Title: Bmerb1 (bMERB domain-containing protein 1), Mus musculus

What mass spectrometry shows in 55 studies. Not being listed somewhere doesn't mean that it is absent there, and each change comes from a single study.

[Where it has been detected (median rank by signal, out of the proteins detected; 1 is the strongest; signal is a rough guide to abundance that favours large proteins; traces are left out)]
  cortex | #2700 of 6700 (1 study)
  hypothalamus | #2800 of 6700 (4 studies, 1700 to 3900)
  cortical neurons | #3100 of 7700 (2 studies, 2200 to 4000)
  cultured hippocampal neurons | #2400 of 4400 (1 study)
  hippocampus | #2900 of 5800 (15 studies, middle half 2700 to 3400)
  cerebellum | #3100 of 6300 (2 studies, 1600 to 4500)
  striatum | #3300 of 7200 (4 studies, 3300 to 3700)
  hippocampal neurons | #3500 of 8000 (1 study)
  primary neurons | #3800 of 9200 (1 study)
  prefrontal cortex | #3300 of 5600 (2 studies, 3200 to 3400)
  brain | #3700 of 6900 (16 studies, middle half 3000 to 4400)
  thalamus | #4300 of 8800 (1 study)
  nucleus accumbens | #3400 of 5400 (1 study)
  cerebral cortex | #4500 of 7000 (5 studies, 2100 to 5700)
  retina | #5200 of 7700 (1 study)
  liver | #7400 of 11000 (1 study)

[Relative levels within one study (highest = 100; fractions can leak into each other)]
  cerebellum 100, hippocampus 13, cerebral cortex 11
  brain 100, liver 28, kidney 26
  tectum 100, septum 89, hippocampus 86, striatum 82, down to cerebellum 43

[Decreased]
  cyclopiazonic acid (36 h) vs untreated — cranial motor neurons induced from mouse embryonic stem cells — 1.5-fold (n=2)

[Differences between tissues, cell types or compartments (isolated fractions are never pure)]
  cerebellum vs frontal cortex — Mus musculus — 1.9-fold lower (n=8)
  dorsal spinal cord vs dorsal root ganglia — Mus musculus — 7.8-fold higher (n=6)
  kidney vs brain — Mus musculus — 3.9-fold lower (n=2)
  liver vs brain — Mus musculus — 3.6-fold lower (n=2)

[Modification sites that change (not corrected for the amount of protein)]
  S8 phosphorylation (Q8R1Y2): TrkC D240A;D242A knock-in vs wild type — hippocampus of 4-week-old mice — 1.3-fold higher (n=4)